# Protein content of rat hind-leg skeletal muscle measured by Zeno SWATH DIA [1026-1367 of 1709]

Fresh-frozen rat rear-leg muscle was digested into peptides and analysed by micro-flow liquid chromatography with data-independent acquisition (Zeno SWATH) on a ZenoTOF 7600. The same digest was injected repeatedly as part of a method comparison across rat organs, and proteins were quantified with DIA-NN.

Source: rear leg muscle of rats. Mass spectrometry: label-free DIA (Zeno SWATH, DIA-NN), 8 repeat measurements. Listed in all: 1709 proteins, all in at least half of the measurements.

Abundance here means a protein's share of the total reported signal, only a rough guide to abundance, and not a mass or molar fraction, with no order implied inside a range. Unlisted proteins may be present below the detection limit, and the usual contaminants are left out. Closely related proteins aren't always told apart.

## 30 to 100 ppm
Abcf1 ATP-binding cassette sub-family F member 1
Ablim2 Actin-binding LIM protein 2
Acsm5 Acyl-coenzyme A synthetase ACSM5, mitochondrial
Adprhl1 Inactive ADP-ribosyltransferase ARH2
Agt Angiotensinogen
Akap12 A-kinase anchor protein 12
Akr1c9 3-alpha-hydroxysteroid dehydrogenase
Akr1e2 1,5-anhydro-D-fructose reductase
Akt2 RAC-beta serine/threonine-protein kinase
Alad Delta-aminolevulinic acid dehydratase
Aldh1a1 Aldehyde dehydrogenase 1A1
Alkbh3 Alpha-ketoglutarate-dependent dioxygenase alkB homolog 3
Anp32b Acidic leucine-rich nuclear phosphoprotein 32 family member B
Anpep Aminopeptidase N
Ap1b1 AP-1 complex subunit beta-1
Apmap Adipocyte plasma membrane-associated protein
Apob Apolipoprotein B-100
Arcn1 Coatomer subunit delta
Arl3 ADP-ribosylation factor-like protein 3
Arpc5l Actin-related protein 2/3 complex subunit 5-like protein
Asrgl1 Isoaspartyl peptidase/L-asparaginase
Atad3a ATPase family AAA domain-containing protein 3A
Atp2b1 Plasma membrane calcium-transporting ATPase 1
Atp6v1b2 V-type proton ATPase subunit B, brain isoform
Atp6v1f V-type proton ATPase subunit F
Bckdk Branched-chain alpha-ketoacid dehydrogenase kinase
Blvra Biliverdin reductase A
C4 Complement C4
C9 Complement component C9
Caprin1 Caprin-1
Capza1 F-actin-capping protein subunit alpha-1
Carhsp1 Calcium-regulated heat stable protein 1
Cast Calpastatin
Cc2d1b Coiled-coil and C2 domain-containing protein 1B
Ccdc47 PAT complex subunit CCDC47
Chmp3 Charged multivesicular body protein 3
Clasp2 CLIP-associating protein 2
Clpb Mitochondrial disaggregase
Clta Clathrin light chain A
Clu Clusterin
Cnn3 Calponin-3
Copb2 Coatomer subunit beta'
Cops3 COP9 signalosome complex subunit 3
Coq5 2-methoxy-6-polyprenyl-1,4-benzoquinol methylase, mitochondrial
Cotl1 Coactosin-like protein
Cox6a2 Cytochrome c oxidase subunit 6A2, mitochondrial
Cpped1 Serine/threonine-protein phosphatase CPPED1
Crym Ketimine reductase mu-crystallin
Cspg4 Chondroitin sulfate proteoglycan 4
Ctsl Procathepsin L
Cul3 Cullin-3
D2hgdh D-2-hydroxyglutarate dehydrogenase, mitochondrial
Dctn1 Dynactin subunit 1
Ddah1 N(G),N(G)-dimethylarginine dimethylaminohydrolase 1
Dhrs4 Dehydrogenase/reductase SDR family member 4
Dmac2l ATP synthase subunit s, mitochondrial
Dnajc3 DnaJ homolog subfamily C member 3
Dnm2 Dynamin-2
Dpp7 Dipeptidyl peptidase 2
Dynlrb1 Dynein light chain roadblock-type 1
Ehd3 EH domain-containing protein 3
Eif3b Eukaryotic translation initiation factor 3 subunit B
Eif3g Eukaryotic translation initiation factor 3 subunit G
Eif3h Eukaryotic translation initiation factor 3 subunit H
Eif3i Eukaryotic translation initiation factor 3 subunit I
Eif4a3 Eukaryotic initiation factor 4A-III
Eif4h Eukaryotic translation initiation factor 4H
Eif5 Eukaryotic translation initiation factor 5
Eif5b Eukaryotic translation initiation factor 5B
Eif6 Eukaryotic translation initiation factor 6
Elavl1 ELAV-like protein 1
Emc2 ER membrane protein complex subunit 2
Emc8 ER membrane protein complex subunit 8
Eml2 Echinoderm microtubule-associated protein-like 2
Ensa Alpha-endosulfine
Entpd2 Ectonucleoside triphosphate diphosphohydrolase 2
Ephx1 Epoxide hydrolase 1
Epm2a Laforin
F13a1 Coagulation factor XIII A chain
Farsa Phenylalanine--tRNA ligase alpha subunit
Fbl rRNA 2'-O-methyltransferase fibrillarin
Fdps Farnesyl pyrophosphate synthase
Fdx1 Adrenodoxin, mitochondrial
Fis1 Mitochondrial fission 1 protein
Fkbp4 Peptidyl-prolyl cis-trans isomerase FKBP4
Flot1 Flotillin-1
Gdi1 Rab GDP dissociation inhibitor alpha
Ggt5 Glutathione hydrolase 5 proenzyme
Gpcpd1 Glycerophosphocholine phosphodiesterase GPCPD1
Gphn Gephyrin
Grb2 Growth factor receptor-bound protein 2
Gsr Glutathione reductase
Gsta1 Glutathione S-transferase alpha-1
Gstm5 Glutathione S-transferase Mu 5
Hdhd2 Haloacid dehalogenase-like hydrolase domain-containing protein 2
Hexb Beta-hexosaminidase subunit beta
Hibch 3-hydroxyisobutyryl-CoA hydrolase, mitochondrial
Hmox2 Heme oxygenase 2
Hras GTPase HRas
Hsd17b4 Peroxisomal multifunctional enzyme type 2
Hsd17b8 (3R)-3-hydroxyacyl-CoA dehydrogenase
Hsph1 Heat shock protein 105 kDa
Iah1 Isoamyl acetate-hydrolyzing esterase 1 homolog
Ide Insulin-degrading enzyme
Impdh2 Inosine-5'-monophosphate dehydrogenase 2
Itga7 Integrin alpha-7
Kalrn Kalirin
Kyat1 Kynurenine--oxoglutarate transaminase 1
Kyat3 Kynurenine--oxoglutarate transaminase 3
Lactb2 Endoribonuclease LACTB2
Lamp1 Lysosome-associated membrane glycoprotein 1
Lasp1 LIM and SH3 domain protein 1
Lin7c Protein lin-7 homolog C
Lrrc8a Volume-regulated anion channel subunit LRRC8A
Mapk3 Mitogen-activated protein kinase 3
Mapkapk3 MAP kinase-activated protein kinase 3
Matr3 Matrin-3
Mavs Mitochondrial antiviral-signaling protein
Mcts1 Malignant T-cell-amplified sequence 1
Mfn2 Mitofusin-2
Mlycd Malonyl-CoA decarboxylase, mitochondrial
Mrpl38 Large ribosomal subunit protein mL38
Msrb1 Methionine-R-sulfoxide reductase B1
Mtarc2 Mitochondrial amidoxime reducing component 2
Naxd ATP-dependent (S)-NAD(P)H-hydrate dehydratase
Ndufaf3 NADH dehydrogenase [ubiquinone] 1 alpha subcomplex assembly factor 3
Nek7 Serine/threonine-protein kinase Nek7
Nenf Neudesin
Nfs1 Cysteine desulfurase
Nit1 Deaminated glutathione amidase
Nln Neurolysin, mitochondrial
Nlrx1 NLR family member X1
Nmt1 Glycylpeptide N-tetradecanoyltransferase 1
Nptn Neuroplastin
Nucb2 Nucleobindin-2
Nudt3 Diphosphoinositol polyphosphate phosphohydrolase 1
Oplah 5-oxoprolinase
Ostf1 Osteoclast-stimulating factor 1
P20759 Ig gamma-1 chain C region
Pafah1b2 Platelet-activating factor acetylhydrolase IB subunit alpha2
Pak2 Serine/threonine-protein kinase PAK 2
Parva Alpha-parvin
Pcyt2 Ethanolamine-phosphate cytidylyltransferase
Pdcl3 Phosducin-like protein 3
Pdia4 Protein disulfide-isomerase A4
Pdxp Chronophin
Pea15 Astrocytic phosphoprotein PEA-15
Pex19 Peroxisomal biogenesis factor 19
Pgrmc2 Membrane-associated progesterone receptor component 2
Pir Pirin
Pitpnb Phosphatidylinositol transfer protein beta isoform
Plcb4 1-phosphatidylinositol 4,5-bisphosphate phosphodiesterase beta-4
Pls3 Plastin-3
Por NADPH--cytochrome P450 reductase
Ppat Amidophosphoribosyltransferase
Ppif Peptidyl-prolyl cis-trans isomerase F, mitochondrial
Ppm1b Protein phosphatase 1B
Ppp1r1a Protein phosphatase 1 regulatory subunit 1A
Ppp1r2 Protein phosphatase inhibitor 2
Ppp5c Serine/threonine-protein phosphatase 5
Prmt1 Protein arginine N-methyltransferase 1
Psmf1 Proteasome inhibitor PI31 subunit
Ptk2 Focal adhesion kinase 1
Pura Transcriptional activator protein Pur-alpha
Rab35 Ras-related protein Rab-35
Rbmx RNA-binding motif protein, X chromosome
Rcn3 Reticulocalbin-3
Rnf123 E3 ubiquitin-protein ligase RNF123
Rnpep Aminopeptidase B
Rock2 Rho-associated protein kinase 2
Rpl28 Large ribosomal subunit protein eL28
Rras Ras-related protein R-Ras
RT1-Aw2 Class I histocompatibility antigen, Non-RT1.A alpha-1 chain
S100b Protein S100-B
Sarnp SAP domain-containing ribonucleoprotein
Sbds Ribosome maturation protein SBDS
Scarb2 Lysosome membrane protein 2
Sec13 Protein SEC13 homolog
Septin8 Septin-8
Serpinb1a Leukocyte elastase inhibitor A
Sirt2 NAD-dependent protein deacetylase sirtuin-2
Sirt5 NAD-dependent protein deacylase sirtuin-5, mitochondrial
Snap23 Synaptosomal-associated protein 23
Snf8 Vacuolar-sorting protein SNF8
Snu13 NHP2-like protein 1
Snx1 Sorting nexin-1
Sparc SPARC
Srprb Signal recognition particle receptor subunit beta
Ssb Lupus La protein homolog
Strn3 Striatin-3
Suox Sulfite oxidase, mitochondrial
Syn2 Synapsin-2
Taco1 Translational activator of cytochrome c oxidase 1
Tars1 Threonine--tRNA ligase 1, cytoplasmic
Thop1 Thimet oligopeptidase
Tmem43 Transmembrane protein 43
Tmpo Lamina-associated polypeptide 2, isoform beta
Tomm22 Mitochondrial import receptor subunit TOM22 homolog
Tpd52l2 Tumor protein D54
Tpp1 Tripeptidyl-peptidase 1
Trappc3 Trafficking protein particle complex subunit 3
Trim54 Tripartite motif-containing protein 54
Trim55 Tripartite motif-containing protein 55
Trip10 Cdc42-interacting protein 4
Txndc12 Thioredoxin domain-containing protein 12
Txnrd1 Thioredoxin reductase 1, cytoplasmic
Ube2b Ubiquitin-conjugating enzyme E2 B
Uchl3 Ubiquitin carboxyl-terminal hydrolase isozyme L3
Urod Uroporphyrinogen decarboxylase
Usp15 Ubiquitin carboxyl-terminal hydrolase 15
Usp7 Ubiquitin carboxyl-terminal hydrolase 7
Vps25 Vacuolar protein-sorting-associated protein 25
Vps26a Vacuolar protein sorting-associated protein 26A

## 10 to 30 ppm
Aarsd1 Alanyl-tRNA editing protein Aarsd1
Abcb7 Iron-sulfur clusters transporter ABCB7, mitochondrial
Abcb8 Mitochondrial potassium channel ATP-binding subunit
Acaa1a 3-ketoacyl-CoA thiolase A, peroxisomal
Add1 Alpha-adducin
Afg1l AFG1-like ATPase
Agap2 Arf-GAP with GTPase, ANK repeat and PH domain-containing protein 2
Ago2 Protein argonaute-2
Aimp2 Aminoacyl tRNA synthase complex-interacting multifunctional protein 2
Aip AH receptor-interacting protein
Akt1 RAC-alpha serine/threonine-protein kinase
Ap1m1 AP-1 complex subunit mu-1
Arfip1 Arfaptin-1
Armt1 Damage-control phosphatase ARMT1
Atp6v1e1 V-type proton ATPase subunit E 1
Cald1 Non-muscle caldesmon
Cbr4 3-oxoacyl-[acyl-carrier-protein] reductase
Cc2d1a Coiled-coil and C2 domain-containing protein 1A
Celf1 CUGBP Elav-like family member 1
Celf2 CUGBP Elav-like family member 2
Cfd Complement factor D
Clic5 Chloride intracellular channel protein 5
Clpx ATP-dependent clpX-like chaperone, mitochondrial
Copb1 Coatomer subunit beta
Copg1 Coatomer subunit gamma-1
Cpne9 Copine-9
Dctn4 Dynactin subunit 4
Ddah2 Putative hydrolase DDAH2
Dpp3 Dipeptidyl peptidase 3
Echdc3 Enoyl-CoA hydratase domain-containing protein 3, mitochondrial
Ephx2 Bifunctional epoxide hydrolase 2
Fam98a Protein FAM98A
Fbln5 Fibulin-5
Fkbp9 Peptidyl-prolyl cis-trans isomerase FKBP9
Fmod Fibromodulin
Fth1 Ferritin heavy chain
Gimap4 GTPase IMAP family member 4
Gls Glutaminase kidney isoform, mitochondrial
Gsk3b Glycogen synthase kinase-3 beta
Gstz1 Maleylacetoacetate isomerase
Hexa Beta-hexosaminidase subunit alpha
Hmbs Porphobilinogen deaminase
Homer2 Homer protein homolog 2
Isca1 Iron-sulfur cluster assembly 1 homolog, mitochondrial
Isoc1 Isochorismatase domain-containing protein 1
Ist1 IST1 homolog
Itpr2 Inositol 1,4,5-trisphosphate-gated calcium channel ITPR2
Khsrp Far upstream element-binding protein 2
Kif1b Kinesin-like protein KIF1B
Klc1 Kinesin light chain 1
Lamtor1 Ragulator complex protein LAMTOR1
Lgals3 Galectin-3
Man2c1 Alpha-mannosidase 2C1
Manf Mesencephalic astrocyte-derived neurotrophic factor
Map2k2 Dual specificity mitogen-activated protein kinase kinase 2
Mcam Cell surface glycoprotein MUC18
Mecr Enoyl-[acyl-carrier-protein] reductase, mitochondrial
Mob4 MOB-like protein phocein
Mrpl11 Large ribosomal subunit protein uL11m
Mrpl14 Large ribosomal subunit protein uL14m
Mrpl40 Large ribosomal subunit protein mL40
Msra Mitochondrial peptide methionine sulfoxide reductase
Nap1l1 Nucleosome assembly protein 1-like 1
Ncln BOS complex subunit NCLN
Ndrg3 Protein NDRG3
Ndufaf4 NADH dehydrogenase [ubiquinone] 1 alpha subcomplex assembly factor 4
Nsf Vesicle-fusing ATPase
Nudcd2 NudC domain-containing protein 2
Nudt9 ADP-ribose pyrophosphatase, mitochondrial
P20762 Ig gamma-2C chain C region
Padi2 Protein-arginine deiminase type-2
Pank4 4'-phosphopantetheine phosphatase
Pip4k2a Phosphatidylinositol 5-phosphate 4-kinase type-2 alpha
Plbd1 Phospholipase B-like 1
Podxl Podocalyxin
Pon2 Serum paraoxonase/arylesterase 2
Prkcd Protein kinase C delta type
Prune1 Exopolyphosphatase PRUNE1
Prxl2a Peroxiredoxin-like 2A
Psap Prosaposin
Ptbp1 Polypyrimidine tract-binding protein 1
Puf60 Poly(U)-binding-splicing factor PUF60
Pxn Paxillin
Pycr3 Pyrroline-5-carboxylate reductase 3
Q642A4 UPF0598 protein C8orf82 homolog
Qki KH domain-containing RNA-binding protein QKI
Rab14 Ras-related protein Rab-14
Rab3a Ras-related protein Rab-3A
Rabggtb Geranylgeranyl transferase type-2 subunit beta
Rdh16 Retinol dehydrogenase 16
Retsat All-trans-retinol 13,14-reductase
Rpl29 Large ribosomal subunit protein eL29
RT1-Db1 Rano class II histocompatibility antigen, D-1 beta chain
Rtn3 Reticulon-3
Ruvbl1 RuvB-like 1
Rwdd1 RWD domain-containing protein 1
Sae1 SUMO-activating enzyme subunit 1
Safb Scaffold attachment factor B1
Scn2a Sodium channel protein type 2 subunit alpha
Sec31a Protein transport protein Sec31A
Sh3kbp1 SH3 domain-containing kinase-binding protein 1
Skic8 Superkiller complex protein 8
Slc44a2 Choline transporter-like protein 2
Slk STE20-like serine/threonine-protein kinase
Snrpb Small nuclear ribonucleoprotein-associated protein B
Snx27 Sorting nexin-27
Spryd4 SPRY domain-containing protein 4
Ssr4 Translocon-associated protein subunit delta
Steap4 Metalloreductase STEAP4
Stmn1 Stathmin
Sult1a1 Sulfotransferase 1A1
Sumo1 Small ubiquitin-related modifier 1
Them4 Acyl-coenzyme A thioesterase THEM4
Timm8b Mitochondrial import inner membrane translocase subunit Tim8 B
Tiprl TIP41-like protein
Tmlhe Trimethyllysine dioxygenase, mitochondrial
Tomm34 Mitochondrial import receptor subunit TOM34
Tor1aip1 Torsin-1A-interacting protein 1
Trim28 Transcription intermediary factor 1-beta
Tsg101 Tumor susceptibility gene 101 protein
U2af1l4 Splicing factor U2AF 26 kDa subunit
Ube2z Ubiquitin-conjugating enzyme E2 Z
Ubr4 E3 ubiquitin-protein ligase UBR4
Ufl1 E3 UFM1-protein ligase 1
Uggt1 UDP-glucose:glycoprotein glucosyltransferase 1
Vamp5 Vesicle-associated membrane protein 5
Wnk1 Serine/threonine-protein kinase WNK1
Xpnpep1 Xaa-Pro aminopeptidase 1
Ykt6 Synaptobrevin homolog YKT6